Vitis vinifera Uncharacterized protein (VIT_12s0035g01140)

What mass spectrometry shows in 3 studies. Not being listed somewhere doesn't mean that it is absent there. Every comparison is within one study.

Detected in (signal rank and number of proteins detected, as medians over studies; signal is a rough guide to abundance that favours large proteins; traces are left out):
• berry mesocarp; no. 210 of 1400 (1 study)
• leaf petiole; no. 450 of 3900 (1 study)
• leaf petiole (Vitis vinifera with Grapevine red blotch virus); no. 510 of 4000 (1 study)
• young leaf (Vitis vinifera with Grapevine red blotch virus); no. 780 of 2400 (1 study)
• young leaf; no. 850 of 2400 (1 study)
• leaf (Vitis vinifera with Grapevine red blotch virus); no. 1100 of 3000 (1 study)
• berry skin (Vitis vinifera with Vitis labrusca); no. 570 of 820 (1 study)
• berry skin (Vitis vinifera with Vitis berlandieri with Vitis riparia); no. 640 of 1000 (1 study)
• berry skin; no. 650 of 1000 (1 study)
• leaf; no. 1200 of 2900 (1 study)

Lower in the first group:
• berry mesocarp of Niagara Rosada grapevine; post-veraison vs pre-veraison: 1.7x (n=3)